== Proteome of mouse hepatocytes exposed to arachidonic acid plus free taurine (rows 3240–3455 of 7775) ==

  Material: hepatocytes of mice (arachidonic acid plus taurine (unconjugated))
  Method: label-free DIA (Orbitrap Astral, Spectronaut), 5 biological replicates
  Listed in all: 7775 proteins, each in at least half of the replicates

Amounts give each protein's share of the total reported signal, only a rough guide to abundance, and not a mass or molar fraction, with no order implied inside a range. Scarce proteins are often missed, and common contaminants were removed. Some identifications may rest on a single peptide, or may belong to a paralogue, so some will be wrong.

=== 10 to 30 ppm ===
  Actr1b – Beta-centractin
  Adss2 – Adenylosuccinate synthetase isozyme 2
  Adtrp – Androgen-dependent TFPI-regulating protein
  Agps – Alkyldihydroxyacetonephosphate synthase, peroxisomal
  Akap8 – A-kinase anchor protein 8
  Ascc3 – Activating signal cointegrator 1 complex subunit 3
  Atg3 – Ubiquitin-like-conjugating enzyme ATG3
  Atp9a – Probable phospholipid-transporting ATPase IIA
  Atp9b – Probable phospholipid-transporting ATPase IIB
  Baz1b – Tyrosine-protein kinase BAZ1B
  Bcap29 – B-cell receptor-associated protein 29
  Bms1 – BMS1 homolog, ribosome assembly protein (Yeast)
  C2 – Complement C2
  Cab39 – Calcium-binding protein 39
  Card19 – Caspase recruitment domain-containing protein 19
  Cars1 – Cysteine--tRNA ligase, cytoplasmic
  Ccdc86 – Coiled-coil domain-containing protein 86
  Cd2ap – CD2-associated protein
  Cd9 – CD9 antigen
  Cdh1 – Cadherin-1
  Cdk9 – Cyclin-dependent kinase 9
  Cfhr4 – Complement factor H-related 4
  Chuk – Inhibitor of nuclear factor kappa-B kinase subunit alpha
  Cideb – Lipid transferase CIDEB
  Cldnd1 – Claudin domain-containing protein 1
  Cln5 – Bis(monoacylglycero)phosphate synthase CLN5
  Cops3 – COP9 signalosome complex subunit 3
  Cops4 – COP9 signalosome complex subunit 4
  Cops5 – COP9 signalosome complex subunit 5
  Cops7a – COP9 signalosome complex subunit 7a
  Coq10a – Coenzyme Q10A
  Cox7a1 – Cytochrome c oxidase subunit 7A1, mitochondrial
  Crp – C-reactive protein
  Cstf1 – Cleavage stimulation factor subunit 1
  Ctdsp1 – Carboxy-terminal domain RNA polymerase II polypeptide A small phosphatase 1
  Cul2 – Cullin-2
  Cul5 – Cullin-5
  Cyb5d2 – Neuferricin
  Daam1 – Disheveled-associated activator of morphogenesis 1
  Dbnl – Drebrin-like protein
  Dcps – m7GpppX diphosphatase
  Ddrgk1 – DDRGK domain-containing protein 1
  Ddx28 – Probable ATP-dependent RNA helicase DDX28
  Ddx47 – Probable ATP-dependent RNA helicase DDX47
  Ddx50 – ATP-dependent RNA helicase DDX50
  Denr – Density-regulated protein
  Dhrs11 – Dehydrogenase/reductase SDR family member 11
  Drg1 – Developmentally-regulated GTP-binding protein 1
  Dut – Deoxyuridine 5'-triphosphate nucleotidohydrolase
  Dync1i2 – Cytoplasmic dynein 1 intermediate chain 2
  Ecpas – Proteasome adapter and scaffold protein ECM29
  Edc4 – Enhancer of mRNA-decapping protein 4
  Eif2b4 – Translation initiation factor eIF2B subunit delta
  Elmod2 – ELMO domain-containing protein 2
  Elovl1 – Very long chain fatty acid elongase 1
  Eral1 – GTPase Era, mitochondrial
  Erbin – Erbin
  Exosc1 – Exosome complex component CSL4
  Exosc10 – Exosome complex component 10
  Exosc6 – Exosome complex component MTR3
  Exosc7 – Exosome complex exonuclease RRP42
  G6pdx – Glucose-6-phosphate 1-dehydrogenase X
  Galk2 – N-acetylgalactosamine kinase
  Gas2 – Growth arrest-specific protein 2
  Gbf1 – Golgi-specific brefeldin A-resistance guanine nucleotide exchange factor 1
  Gbp2 – Guanylate-binding protein 2
  Gcc2 – GRIP and coiled-coil domain-containing protein 2
  Gda – Guanine deaminase
  Gde1 – Glycerophosphodiester phosphodiesterase 1
  Gfus – GDP-L-fucose synthase
  Golga5 – Golgin subfamily A member 5
  Grb2 – Growth factor receptor-bound protein 2
  Guk1 – Guanylate kinase
  H2-T23 – H-2 class I histocompatibility antigen, D-37 alpha chain
  Hip1r – Huntingtin-interacting protein 1-related protein
  Hk3 – Hexokinase-3
  Hnf4a – Hepatocyte nuclear factor 4-alpha
  Hspa4l – Heat shock 70 kDa protein 4L
  Hspb1 – Heat shock protein beta-1
  Hycc1 – Hyccin
  Idnk – Probable gluconokinase
  Ifit3 – Interferon-induced protein with tetratricopeptide repeats 3
  Igf2r – Cation-independent mannose-6-phosphate receptor
  Immp1l – Mitochondrial inner membrane protease subunit 1
  Imp4 – U3 small nucleolar ribonucleoprotein protein IMP4
  Inpp5a – Inositol polyphosphate-5-phosphatase A
  Inpp5f – Phosphatidylinositide phosphatase SAC2
  Ints1 – Integrator complex subunit 1
  Ints3 – Integrator complex subunit 3
  Itm2b – Integral membrane protein 2B
  Itpa – Inosine triphosphate pyrophosphatase
  Itpr3 – Inositol 1,4,5-trisphosphate-gated calcium channel ITPR3
  Jak1 – Tyrosine-protein kinase JAK1
  Kif5b – Kinesin-1 heavy chain
  Klhdc7a – Kelch domain-containing protein 7A
  Kng2 – HMW kininogen-II
  Larp1b – La ribonucleoprotein 1B
  Ldhb – L-lactate dehydrogenase B chain
  Lemd3 – Inner nuclear membrane protein Man1
  Lifr – Leukemia inhibitory factor receptor
  Masp2 – Mannan-binding lectin serine protease 2
  Mdn1 – Midasin
  Metap1d – Methionine aminopeptidase 1D, mitochondrial
  Metap2 – Methionine aminopeptidase 2
  Mpv17l2 – Mpv17-like protein 2
  Mtap – S-methyl-5'-thioadenosine phosphorylase
  Mtg1 – Mitochondrial ribosome-associated GTPase 1
  Mto1 – 5-taurinomethyluridine-[tRNA] synthase subunit MTO1, mitochondrial
  Mtor – Serine/threonine-protein kinase mTOR
  Mtss1 – Protein MTSS 1
  Mvk – Mevalonate kinase
  Myg1 – MYG1 exonuclease
  Mylk – Myosin light chain kinase, smooth muscle
  Ndufa1 – NADH dehydrogenase [ubiquinone] 1 alpha subcomplex subunit 1
  Npepl1 – Probable aminopeptidase NPEPL1
  Npm3 – Nucleoplasmin-3
  Nt5dc3 – 5'-nucleotidase domain-containing protein 3
  Nucks1 – Nuclear ubiquitous casein and cyclin-dependent kinase substrate 1
  Nup43 – Nucleoporin Nup43
  P4ha1 – Prolyl 4-hydroxylase subunit alpha-1
  Paf1 – RNA polymerase II-associated factor 1 homolog
  Pafah1b1 – Platelet-activating factor acetylhydrolase IB subunit beta
  Palld – Palladin
  Parp12 – Protein mono-ADP-ribosyltransferase PARP12
  Parp3 – Protein mono-ADP-ribosyltransferase PARP3
  Pcmt1 – Protein-L-isoaspartate(D-aspartate) O-methyltransferase
  Pdcd4 – Programmed cell death protein 4
  Pde3b – cGMP-inhibited 3',5'-cyclic phosphodiesterase 3B
  Pgm2 – Phosphopentomutase
  Pigu – GPI-anchor transamidase component PIGU
  Pik3c2a – Phosphatidylinositol 4-phosphate 3-kinase C2 domain-containing subunit alpha
  Plod3 – Multifunctional procollagen lysine hydroxylase and glycosyltransferase LH3
  Plvap – Plasmalemma vesicle-associated protein
  Poldip3 – Polymerase delta-interacting protein 3
  Ppcs – Phosphopantothenate--cysteine ligase
  Ppfibp1 – Liprin-beta-1
  Ppp1cc – Serine/threonine-protein phosphatase PP1-gamma catalytic subunit
  Prkab1 – 5'-AMP-activated protein kinase subunit beta-1
  Prkra – Interferon-inducible double-stranded RNA-dependent protein kinase activator A
  Prorp – Mitochondrial ribonuclease P catalytic subunit
  Psme3 – Proteasome activator complex subunit 3
  Ptms – Parathymosin
  Pum1 – Pumilio homolog 1
  Q91Z58 – Uncharacterized protein C6orf132 homolog
  QNG1 – Queuosine 5'-phosphate N-glycosylase/hydrolase
  Ranbp1 – Ran-specific GTPase-activating protein
  Rarres2 – Retinoic acid receptor responder protein 2
  Rbbp6 – E3 ubiquitin-protein ligase RBBP6
  Rbbp7 – Histone-binding protein RBBP7
  Rbbp9 – Serine hydrolase RBBP9
  Rbm12b2 – RNA-binding protein 12B-B
  Rbm26 – RNA-binding protein 26
  Rbm5 – RNA-binding protein 5
  Rbms1 – RNA-binding motif, single-stranded-interacting protein 1
  Rft1 – Man(5)GlcNAc(2)-PP-dolichol translocation protein RFT1
  Rhod – Rho-related GTP-binding protein RhoD
  Rigi – Antiviral innate immune response receptor RIG-I
  Riox2 – Ribosomal oxygenase 2
  Rnase4 – Ribonuclease 4
  Rraga – Ras-related GTP-binding protein A
  Rrp15 – RRP15-like protein
  Scyl2 – SCY1-like protein 2
  Sde2 – Splicing regulator SDE2
  Selenbp2 – Selenium-binding protein 2
  Selenos – Selenoprotein S
  Serpind1 – Heparin cofactor 2
  Sidt2 – SID1 transmembrane family member 2
  Sirt2 – NAD-dependent protein deacetylase sirtuin-2
  Skic8 – Superkiller complex protein 8
  Slc30a9 – Proton-coupled zinc antiporter SLC30A9, mitochondrial
  Slc35a1 – CMP-sialic acid transporter
  Slc39a7 – Zinc transporter SLC39A7
  Slc47a1 – Multidrug and toxin extrusion protein 1
  Slc66a2 – Solute carrier family 66 member 2
  Slc9a6 – Sodium/hydrogen exchanger 6
  Stam – Signal transducing adapter molecule 1
  Stat6 – Signal transducer and transcription activator 6
  Stx18 – Syntaxin-18
  Supt6h – Transcription elongation factor SPT6
  Taok3 – Serine/threonine-protein kinase TAO3
  Thyn1 – Thymocyte nuclear protein 1
  Tmed1 – Transmembrane emp24 domain-containing protein 1
  Tmem106b – Transmembrane protein 106B
  Tmem128 – Transmembrane protein 128
  Tmem220 – Transmembrane protein 220
  Tmem223 – Transmembrane protein 223
  Tmem41b – Transmembrane protein 41B
  Tmem82 – Transmembrane protein 82
  Tmtc3 – Protein O-mannosyl-transferase TMTC3
  Tmx4 – Thioredoxin-related transmembrane protein 4
  Tnfaip1 – BTB/POZ domain-containing adapter for CUL3-mediated RhoA degradation protein 2
  Tnfrsf12a – Tumor necrosis factor receptor superfamily member 12A
  Trim21 – E3 ubiquitin-protein ligase TRIM21
  Trim25 – E3 ubiquitin/ISG15 ligase TRIM25
  Trip11 – Thyroid hormone receptor interactor 11
  Ttc19 – Tetratricopeptide repeat protein 19, mitochondrial
  Ube2g2 – Ubiquitin-conjugating enzyme E2 G2
  Ube2k – Ubiquitin-conjugating enzyme E2 K
  Unc45a – Protein unc-45 homolog A
  Uqcc3 – Ubiquinol-cytochrome-c reductase complex assembly factor 3
  Urb1 – Nucleolar pre-ribosomal-associated protein 1
  Usp6nl – USP6 N-terminal-like protein
  Utp18 – U3 small nucleolar RNA-associated protein 18 homolog
  Vps36 – Vacuolar protein-sorting-associated protein 36
  Wars1 – Tryptophan--tRNA ligase, cytoplasmic
  Wbp11 – WW domain-binding protein 11
  Wdr3 – WD repeat-containing protein 3
  Wdr36 – WD repeat domain 36
  Wdr89 – WD repeat-containing protein 89
  Xab2 – Pre-mRNA-splicing factor SYF1
  Xpnpep1 – Xaa-Pro aminopeptidase 1
  Xrcc5 – X-ray repair cross-complementing protein 5
  Zcchc8 – Zinc finger CCHC domain-containing protein 8
  Znf638 – Zinc finger protein 638
  Zw10 – Centromere/kinetochore protein zw10 homolog

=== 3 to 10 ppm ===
  Ogfod3 – 2-oxoglutarate and iron-dependent oxygenase domain-containing protein 3